Metabolites in postnatal day 10 mouse retina (vehicle-injected controls)

Whole retinas were taken from C57BL/6J mouse pups at postnatal day 10 that had received daily intraperitoneal injections of saline vehicle from birth. They serve as the normal controls in a model of hyperglycemia-associated retinopathy of prematurity. Polar metabolites were extracted in methanol and measured by hydrophilic-interaction LC-MS.

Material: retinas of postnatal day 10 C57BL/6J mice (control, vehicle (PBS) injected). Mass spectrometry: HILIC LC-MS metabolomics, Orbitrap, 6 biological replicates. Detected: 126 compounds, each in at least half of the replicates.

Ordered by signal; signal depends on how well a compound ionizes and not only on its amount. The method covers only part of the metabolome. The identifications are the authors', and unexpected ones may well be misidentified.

Creatine
Carnitine
Phosphorylcholine
Glutamine
Acetylcarnitine
Proline
Hypoxanthine
Nicotinamide
Choline
Betaine
Taurine
Glutamic acid
Adenosine
Inosine
Methionine
Tyrosine
Guanine
Phenylalanine
Valine
Malic acid
Isoleucine
Tryptophan
Aspartic acid
Leucine
Arginine
Creatinine
Lysine
Guanosine
Pantothenic acid
Lactic acid
Citrulline
Alanine
Phosphoethanolamine
Histidine
Glycine
Cytidine
Serine
Pipecolic acid
Adenine
Sarcosine
Citric acid
CAR 4:0
Glutathione
CAR 3:0
AMP
Hypotaurine
Carnosine
beta-Alanine
Uridine
CAR 5:0
Guanidoacetic acid
Glutathione disulfide
D-2-Hydroxyglutaric acid
5'-Methylthioadenosine
S-Adenosylmethionine
Asparagine
4-Hydroxyproline
UDP-glucose
Threonine
Fumaric acid
Ornithine
Succinic acid
N-Acetylserine
3-Hydroxybutyric acid
GMP
Uracil
Glycerol 3-phosphate
Xanthine
Allantoin
cis-Aconitic acid
UMP
Glucose
Ureidopropionic acid
Ribose 1-phosphate
N-Acetylalanine
Cystathionine
UDP-N-acetylglucosamine
Phosphocreatine
Acetoacetic acid
N-Acetylornithine
2-Oxoglutaric acid
Glucose 6-phosphate
CMP
N-Acetylglutamic acid
Aminoadipic acid
N-Acetylglutamine
NAD+
ADP
N-Acetylmethionine
Fructose 6-phosphate
UDP
IMP
Ribose 5-phosphate
Thymidine
Sedoheptulose 7-phosphate
Pyruvic acid
Phosphoenolpyruvic acid
Glyceraldehyde 3-phosphate
S-Adenosylhomocysteine
N-Acetylphenylalanine
3-Phosphoglyceric acid
GDP
Orotic acid
Argininosuccinic acid
ATP
Dihydroxyacetone phosphate
Kynurenine
CDP
N-Acetylcysteine
NADP+
Fructose 1,6-bisphosphate
Cystine
N6-Acetyllysine
FAD
cAMP
Xanthylic acid
2-Oxoadipic acid
1-Methylnicotinamide
Homocysteine
Saccharopine
Carbamoylaspartic acid
GTP
NADH
Acetyl-CoA
6-Phosphogluconic acid
Phosphoserine

Creatine, carnitine and phosphorylcholine give the strongest signals, with glutamine, acetylcarnitine, choline, betaine and taurine also high, fitting the energy-buffering and osmolyte metabolism of neural retina. Each compound ionizes with its own efficiency, so signal order across compounds is only a rough guide to how much of each is present.